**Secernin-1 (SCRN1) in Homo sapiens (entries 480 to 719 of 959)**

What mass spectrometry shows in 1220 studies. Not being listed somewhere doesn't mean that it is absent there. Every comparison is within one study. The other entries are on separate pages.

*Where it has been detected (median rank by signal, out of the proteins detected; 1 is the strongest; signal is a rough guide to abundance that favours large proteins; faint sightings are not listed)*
PSN1 cells  rank 2100 of 8900 (1 study)
HFF-1 cells (Homo sapiens with Human betaherpesvirus 5)  rank 1600 of 5100 (1 study)
carotid atherosclerotic plaque  rank 1200 of 3000 (2 studies, 890 to 1600)
293T cells (Homo sapiens with Severe acute respiratory syndrome coronavirus 2)  rank 2000 of 7600 (1 study)
HEK293T cells (Homo sapiens with Severe acute respiratory syndrome coronavirus 2)  rank 1600 of 5200 (1 study)
KM12L4a cells  rank 1700 of 5600 (1 study)
lung tumor  rank 1700 of 5700 (4 studies, 1100 to 2500)
ERα-CALUX cells  rank 1600 of 4700 (1 study)
SQ20B cells  rank 1300 of 3200 (1 study)
endometrial stromal cells  rank 810 of 1300 (1 study)
bronchial epithelial cells (Homo sapiens with Severe acute respiratory syndrome-related coronavirus)  rank 1700 of 5400 (1 study)
MDA-MB-468 cells  rank 1700 of 5600 (5 studies, 1000 to 2500)
germinal vesicle oocytes  rank 1800 of 6000 (1 study)
bladder cancer cell lines  rank 1600 of 4900 (1 study)
induced hepatocytes  rank 1800 of 5900 (1 study)
Huh7 cells (Homo sapiens with Severe acute respiratory syndrome coronavirus 2)  rank 1800 of 5900 (2 studies, 800 to 2700)
SGBS preadipocytes  rank 1200 of 2600 (1 study)
KM12C cells  rank 1900 of 6800 (1 study)
anus  rank 1200 of 2600 (1 study)
A549-ACE2 cells (Homo sapiens with Severe acute respiratory syndrome coronavirus 2)  rank 1700 of 5700 (3 studies, 1400 to 2000)
Huh1 cells  rank 1800 of 5900 (2 studies, 1500 to 2000)
pancreatic stroma  rank 1000 of 2000 (1 study)
pheochromocytoma cells  rank 1400 of 3600 (1 study)
outer annulus fibrosus  rank 900 of 1500 (1 study)
iPS cells  rank 1400 of 3800 (4 studies, 780 to 2300)
upper respiratory tract swabs (Homo sapiens with Severe acute respiratory syndrome coronavirus 2)  rank 810 of 1200 (1 study)
SK-OV-3 cells  rank 1500 of 3900 (5 studies, 680 to 1800)
cardiac organoids  rank 1700 of 5200 (2 studies, 1400 to 2000)
Huh7 cells (Homo sapiens with MERS coronavirus)  rank 1900 of 6900 (1 study)
bone marrow mesenchymal stem cells  rank 1500 of 4000 (3 studies, 570 to 1800)
tumor  rank 1800 of 6200 (1 study)
podocytes  rank 1200 of 2400 (1 study)
MNT-1 cells  rank 1800 of 5800 (2 studies, 1600 to 1900)
A549-ACE2 cells  rank 1800 of 5700 (3 studies, 1300 to 2200)
amnion  rank 1100 of 2100 (1 study)
ovarian clear cell carcinoma cells  rank 1800 of 6100 (1 study)
HT-29 cells  rank 2200 of 8300 (4 studies, 1700 to 3800)
cholangiocytes  rank 2100 of 7500 (1 study)
H441 cells  rank 2100 of 7700 (2 studies, 1900 to 2300)
iPSC-derived macrophages  rank 1600 of 4500 (4 studies, 1100 to 1700)
heart  rank 1400 of 3600 (2 studies, 890 to 2000)
induced pluripotent stem cells  rank 2000 of 7000 (20 studies, middle half 1300 to 2300)
GP2d cells  rank 1900 of 6200 (1 study)
HEK293T cells  rank 1800 of 5500 (42 studies, middle half 1200 to 2300)
Huh-7 Lunet cells  rank 1300 of 2700 (1 study)
NCI-H929 cells  rank 2200 of 8500 (1 study)
BT-20 cells  rank 1900 of 6000 (2 studies, 1200 to 2600)
melanoma  rank 2100 of 7300 (3 studies, 2000 to 5000)
trophectoderm stem cells  rank 1300 of 3000 (1 study)
lymph node  rank 1100 of 2000 (1 study)
bronchial epithelial cells  rank 1500 of 3700 (3 studies, 990 to 1700)
gastric tumor tissue immune cells  rank 990 of 1600 (1 study)
triple-negative breast cancer cells  rank 1200 of 2300 (1 study)
LNCaP-abl cells  rank 1100 of 1900 (1 study)
neutrophils  rank 1300 of 2900 (3 studies, 1300 to 1900)
osteosarcoma cells  rank 2100 of 7100 (1 study)
HEK293 cells  rank 1900 of 6000 (47 studies, middle half 1300 to 2300)
jejunal enteroids  rank 2000 of 6700 (1 study)
EA.hy926 cells  rank 2200 of 7900 (2 studies, 2100 to 2300)
OCI-Ly1 cells  rank 2200 of 7900 (1 study)
KM12 cells  rank 1600 of 4300 (1 study)
Jurkat cells  rank 2000 of 6700 (12 studies, middle half 1800 to 2400)
gastric tumor stroma  rank 990 of 1500 (1 study)
prostate cancer organoids  rank 2100 of 7100 (1 study)
skin organoid epidermis  rank 2100 of 7100 (1 study)
iPSC-derived neural stem cells (Homo sapiens with Zika virus)  rank 980 of 1500 (1 study)
carotid artery  rank 1200 of 2200 (1 study)
MEG-01 cells  rank 2200 of 7300 (2 studies, 1900 to 2500)
Expi293F cells  rank 1500 of 3400 (1 study)
mural thrombus  rank 1100 of 1700 (1 study)
adipocytes  rank 1600 of 3700 (2 studies, 1300 to 1800)
293T cells  rank 1900 of 5400 (2 studies, 1700 to 2000)
valve interstitial cells  rank 2200 of 7600 (1 study)
kidney  rank 1400 of 3100 (6 studies, 940 to 2300)
KARPAS-45 cells  rank 1500 of 3400 (1 study)
MUTZ-3 cells  rank 1700 of 4200 (1 study)
soleus muscle  rank 2000 of 5800 (1 study)
small airway  rank 1300 of 2600 (1 study)
SUIT-2.028 cells  rank 1100 of 1700 (1 study)
intestinal organoid monolayers (Homo sapiens with microbial community)  rank 2100 of 6300 (1 study)
sperm  rank 1300 of 2600 (9 studies, middle half 950 to 1600)
ovarian carcinoma  rank 1700 of 4400 (1 study)
occipital artery  rank 1700 of 4200 (1 study)
KM12SM cells  rank 2100 of 6700 (1 study)
iPSC-derived neural stem cells (Homo sapiens with Dengue virus)  rank 1000 of 1500 (1 study)
C-28/I2 cells  rank 1600 of 3800 (1 study)
breast tumor  rank 1500 of 3200 (5 studies, 1000 to 1900)
SKOV3-IP1 cells  rank 2100 of 6300 (1 study)
LOUCY cells  rank 1600 of 3600 (1 study)
pancreatic ductal adenocarcinoma xenograft (Homo sapiens with Mus musculus)  rank 1400 of 2800 (1 study)
JSQ-3 cells  rank 1500 of 3300 (1 study)
HCT-15 cells  rank 2100 of 5900 (2 studies, 2000 to 2100)
LS174T cells  rank 1900 of 4700 (2 studies, 1500 to 2300)
JHOC-5 cells  rank 2200 of 6900 (2 studies, 920 to 3600)
KYSE-270 cells  rank 2500 of 8300 (1 study)
skin  rank 1800 of 4200 (6 studies, 1200 to 2500)
NCI-H292 cells  rank 1200 of 2000 (1 study)
left atrial appendage  rank 1300 of 2200 (1 study)
testis  rank 1700 of 3900 (2 studies, 940 to 2500)
interventricular septum  rank 2000 of 5400 (1 study)
breast  rank 1800 of 4200 (4 studies, 1200 to 2000)
intestinal epithelial cell monolayers  rank 2000 of 5500 (1 study)
EGI-1 cells  rank 2100 of 5800 (1 study)
thyroid  rank 1200 of 1900 (2 studies, 1100 to 1300)
pancreatic cancer cells  rank 2200 of 6300 (3 studies, 2200 to 3300)
LM3 cells  rank 2000 of 5300 (1 study)
visceral adipose tissue  rank 1300 of 2300 (3 studies, 860 to 1400)
platelets  rank 1700 of 3500 (5 studies, 1300 to 2100)
HEK293 Flp-In cells  rank 2600 of 8400 (1 study)
RERF-LC-KJ cells  rank 1600 of 3300 (1 study)
A549 cells (Homo sapiens with Human adenovirus C serotype 5)  rank 2100 of 5600 (1 study)
cardiac microtissue  rank 1600 of 3300 (1 study)
Huh7 xenograft tumor (Homo sapiens with Mus musculus)  rank 1900 of 4400 (1 study)
cultured cancer cells  rank 2600 of 8300 (1 study)
kidney tubules  rank 2000 of 5000 (1 study)
temporal artery  rank 1800 of 4200 (1 study)
colon organoids  rank 2000 of 4800 (2 studies, 820 to 3100)
OVCAR-3 cells  rank 2700 of 8700 (2 studies, 950 to 4400)
heart left ventricle  rank 2400 of 6800 (2 studies, 1800 to 2900)
monocyte-derived dendritic cells  rank 1300 of 2100 (1 study)
gastric cancer cell lines  rank 2500 of 7500 (1 study)
kidney cortex  rank 2000 of 4600 (2 studies, 1800 to 2100)
iPSC-derived cardiomyocyte differentiation culture  rank 1900 of 4400 (1 study)
left ventricle myocardium  rank 1500 of 2700 (1 study)
T-REx-293 cells  rank 2400 of 7100 (2 studies, 2300 to 2600)
left ventricle  rank 2200 of 5600 (4 studies, 1800 to 2300)
T2 cells  rank 2000 of 4700 (1 study)
MDA-MB-435 cells  rank 1300 of 2000 (1 study)
pancreatic tumor stroma  rank 1300 of 1900 (1 study)
enteroids  rank 2300 of 6300 (1 study)
urothelial tumor cells  rank 1800 of 3700 (1 study)
blood neutrophils  rank 1900 of 4000 (5 studies, 1800 to 2400)
thyroid gland  rank 1900 of 4100 (2 studies, 1200 to 2600)
pluripotent stem cells  rank 2200 of 5600 (1 study)
trophoblast stem cells  rank 2100 of 5200 (2 studies, 1500 to 2800)
SUP-T1 cells  rank 1500 of 2700 (2 studies, 1200 to 1800)
HEL cells  rank 2200 of 5500 (1 study)
pancreatic tumor epithelium  rank 1700 of 3200 (1 study)
MKN cells  rank 1400 of 2200 (1 study)
tumor pericytes  rank 2300 of 5600 (1 study)
gingival crevicular fluid (Homo sapiens with microbial community)  rank 1500 of 2500 (1 study)
proximal tubular epithelial cells  rank 2400 of 6400 (1 study)
NCI-H660 cells  rank 3000 of 9500 (1 study)
esophagus  rank 2300 of 5800 (3 studies, 840 to 2700)
NCI-H23 cells  rank 2300 of 5400 (2 studies, 1300 to 3200)
placental villi (Homo sapiens with Zika virus)  rank 1700 of 3200 (1 study)
bone marrow mesenchymal progenitor cells  rank 1800 of 3500 (1 study)
placental villi  rank 1800 of 3200 (1 study)
colon  rank 2000 of 4300 (8 studies, middle half 1300 to 2400)
HEL92.1.7 cells  rank 2400 of 5800 (1 study)
1BR3-hTERT cells  rank 2700 of 7400 (1 study)
monocytes  rank 1800 of 3400 (2 studies, 1600 to 2000)
thrombus  rank 1500 of 2300 (1 study)
SNU-387 cells  rank 2500 of 6300 (2 studies, 2300 to 2700)
myospheres  rank 1600 of 2500 (1 study)
jejunal mucosa  rank 2500 of 6400 (1 study)
adipose-derived stem cells  rank 1800 of 3100 (1 study)
fibroblastic foci  rank 1700 of 2700 (1 study)
myocardium  rank 1700 of 2800 (1 study)
colon mucosa  rank 2000 of 3700 (4 studies, 1600 to 2200)
right ventricle myocardium  rank 1600 of 2600 (1 study)
colorectal cancer organoids  rank 2600 of 6200 (3 studies, 1300 to 2800)
liver  rank 2500 of 5900 (4 studies, 2100 to 3100)
leukemic stem/progenitor cells  rank 2900 of 7800 (1 study)
MCF10A cells  rank 2800 of 7200 (5 studies, 2400 to 3000)
lung adenocarcinoma cells  rank 2800 of 7100 (2 studies, 2200 to 3300)
nasal mucosa  rank 2100 of 4000 (1 study)
JeKo-1 cells  rank 2500 of 5500 (1 study)
alveolar type 2 epithelial cells  rank 1700 of 2600 (1 study)
SW48 cells  rank 1900 of 3400 (1 study)
amniotic fluid cells  rank 1800 of 2700 (1 study)
SF188 cells  rank 1800 of 2800 (1 study)
melanoma tumor  rank 1800 of 2700 (1 study)
colorectal tumor  rank 2500 of 5100 (4 studies, 1800 to 4200)
muscle-tendon tissue  rank 1900 of 3000 (1 study)
granulosa cells  rank 2400 of 4600 (3 studies, 1800 to 2800)
LUHMES cells  rank 2400 of 4700 (2 studies, 1900 to 2900)
HBEC3-KT cells  rank 2400 of 4600 (1 study)
Flp-In 293 cells  rank 3000 of 7700 (1 study)
HFF cells infected with parasites (Toxoplasma gondii with Homo sapiens)  rank 2200 of 4000 (1 study)
mature monocyte-derived dendritic cells  rank 2200 of 3800 (1 study)
skeletal muscle fibers  rank 2000 of 3200 (1 study)
22Rv1 cells  rank 2600 of 5100 (7 studies, 1100 to 3700)
intermediate monocytes  rank 2300 of 4100 (1 study)
prostate cancer cells  rank 3300 of 8400 (2 studies, 1700 to 4900)
CD34+ bone marrow cells  rank 2400 of 4100 (1 study)
low-density neutrophils  rank 2100 of 3100 (1 study)
liver sinusoidal endothelial cells  rank 3100 of 6800 (1 study)
Caki-2 cells  rank 2100 of 3300 (1 study)
Flp-In T-REx 293 cells  rank 3500 of 8300 (1 study)
MOLT-4 cells  rank 2900 of 5600 (2 studies, 2600 to 3100)
hepatic progenitor cells  rank 2200 of 3400 (1 study)
Burkitt lymphoma tumor  rank 2700 of 4900 (1 study)
urothelial cells  rank 3400 of 7500 (1 study)
MV4-11 cells  rank 3400 of 7400 (1 study)
renal proximal tubular epithelial cells (Homo sapiens with BK polyomavirus)  rank 3500 of 7500 (1 study)
stem cell-derived cerebral organoids  rank 3000 of 5600 (1 study)
MIA PaCa-2 cells  rank 3100 of 6000 (6 studies, 610 to 6000)
urothelial cells (Homo sapiens with BK polyomavirus)  rank 3500 of 7500 (1 study)
TIG-3 cells  rank 3400 of 6700 (1 study)
urothelial tumoroids  rank 2600 of 3800 (1 study)
renal proximal tubular epithelial cells  rank 3600 of 7500 (1 study)
monocyte-derived macrophages  rank 3200 of 5800 (3 studies, 2700 to 4100)
monocyte-derived mature dendritic cells (Homo sapiens with Human alphaherpesvirus 2)  rank 2600 of 3800 (1 study)
monocyte-derived mature dendritic cells  rank 2600 of 3900 (1 study)
skin tumor  rank 3500 of 6500 (1 study)
pleura  rank 3300 of 5500 (1 study)
VCaP cells  rank 3800 of 7100 (1 study)
OV231 cells  rank 3900 of 7200 (1 study)
skull  rank 3400 of 5100 (1 study)
vertebra  rank 3600 of 5700 (1 study)
skeletal muscle  rank 3500 of 5100 (1 study)
colon goblet cells  rank 4100 of 6800 (1 study)
liver spheroids  rank 3800 of 5900 (1 study)
peripheral blood leukemia cells  rank 3800 of 5600 (1 study)
cultured breast cell line  rank 4300 of 6900 (1 study)
JJN-3 cells  rank 5700 of 8400 (1 study)

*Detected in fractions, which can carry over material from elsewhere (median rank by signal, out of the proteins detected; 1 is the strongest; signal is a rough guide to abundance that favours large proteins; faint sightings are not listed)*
retina, lysis buffer extract  rank 71 of 4400 (1 study)
iPSC-derived motor neurons, synaptosomes  rank 130 of 3300 (1 study)
retina, RIPA buffer extract  rank 150 of 4600 (1 study)
white matter, extracellular vesicles  rank 130 of 3500 (1 study)
brain, total lysate  rank 84 of 1100 (1 study)
ASC52telo cells, extracellular vesicles  rank 180 of 3700 (1 study)
spinal cord, synaptoneurosomes  rank 220 of 5500 (1 study)
brain, sarkosyl-insoluble fraction  rank 170 of 2500 (1 study)
fibroblasts, cytosol  rank 270 of 6100 (1 study)
fetal cortex cerebroids, cellular CHAPS-soluble fraction  rank 180 of 2700 (1 study)
fibroblasts, cytosol (Homo sapiens with Murine respirovirus)  rank 280 of 5900 (1 study)
tumoroids, culture medium  rank 99 of 760 (1 study)
frontal cortex, high-speed pellet  rank 130 of 1100 (1 study)
SW480 cells, culture medium  rank 290 of 5100 (1 study)
hippocampus, lysis buffer extract  rank 290 of 4300 (1 study)
IMR-90 cells, soluble fraction  rank 370 of 7100 (1 study)
MDA-MB-231 cells, cytosol  rank 290 of 4200 (1 study)
frontal cortex, aggregate-depleted supernatant  rank 170 of 1500 (1 study)
substantia nigra pars compacta, neuromelanin granules  rank 150 of 1200 (1 study)
Brodmann area 39 cortex, sarkosyl-insoluble fraction  rank 160 of 1200 (1 study)
iPSC-derived astrocytes, culture medium  rank 260 of 3100 (1 study)
frontal cortex, sarkosyl-insoluble fraction  rank 200 of 1400 (2 studies, 160 to 240)
cerebral cortex, synaptoneurosomes  rank 410 of 5400 (1 study)